# AI182371 Expressed sequence AI182371, Mus musculus

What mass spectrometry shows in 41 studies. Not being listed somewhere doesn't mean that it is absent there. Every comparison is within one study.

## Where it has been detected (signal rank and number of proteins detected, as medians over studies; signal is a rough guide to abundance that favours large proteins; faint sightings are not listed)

- urine — rank 86 of 380 (2 studies, 38 to 140)
- synovial fluid — rank 250 of 2000 (1 study)
- blood serum — rank 150 of 660 (2 studies, 130 to 160)
- afferent mesenteric lymph — rank 120 of 330 (1 study)
- efferent mesenteric lymph — rank 150 of 350 (1 study)
- blood plasma — rank 180 of 390 (8 studies, middle half 170 to 200)
- blood plasma (Mus musculus with Candida albicans) — rank 200 of 300 (1 study)
- cerebrospinal fluid — rank 530 of 1900 (4 studies, 380 to 680)
- subcutaneous white adipose tissue — rank 2400 of 6100 (1 study)
- gonadal adipose tissue — rank 2900 of 6400 (1 study)
- heart — rank 2900 of 4700 (4 studies, 510 to 3300)
- left atrium — rank 3200 of 5500 (1 study)
- brown adipose tissue — rank 3100 of 4700 (1 study)
- liver — rank 3600 of 6400 (16 studies, middle half 3200 to 4100)
- right atrium — rank 3300 of 5500 (1 study)
- lung — rank 3600 of 6000 (4 studies, 2100 to 4100)
- kidney — rank 4500 of 8200 (2 studies, 3300 to 5800)
- bloodstream-form parasites (Trypanosoma brucei brucei with Mus musculus) — rank 3700 of 5300 (1 study)

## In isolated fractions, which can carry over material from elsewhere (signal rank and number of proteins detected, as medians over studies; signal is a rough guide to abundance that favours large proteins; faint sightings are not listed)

- blood serum, HDL — rank 120 of 610 (1 study)
- blood serum, VLDL — rank 160 of 960 (1 study)
- blood serum, depleted of abundant proteins — rank 120 of 570 (1 study)

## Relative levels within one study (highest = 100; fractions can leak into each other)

- liver 100, kidney 73, brain 19
- subcutaneous white adipose tissue 100, liver 93, heart 76, gonadal adipose tissue 65, down to brain 8

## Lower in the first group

- Candida albicans infection vs naive, in wild-type mice, in blood plasma of C57BL/6J wild-type mice: 2.8-fold (n=6)
- yeast infection (72 h) vs naive, in wild-type mice, in blood plasma of 8-week-old C57BL/6J wild-type mice: 2.8-fold (n=6)
- 5 days after Trypanosoma brucei brucei infection vs before infection, in haptoglobin-knockout mice, in blood plasma of haptoglobin-knockout mice: 2.3-fold (n=4)
- Lrrc58 siRNA B vs scramble siRNA, in primary hepatocytes isolated from mouse liver, cultured: 1.6-fold (n=5)

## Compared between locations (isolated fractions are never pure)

- liver vs brain, in Mus musculus: 5.3-fold higher (n=2)
- right atrium vs right ventricle, in heart tissue of mice: 2.6-fold higher (n=3)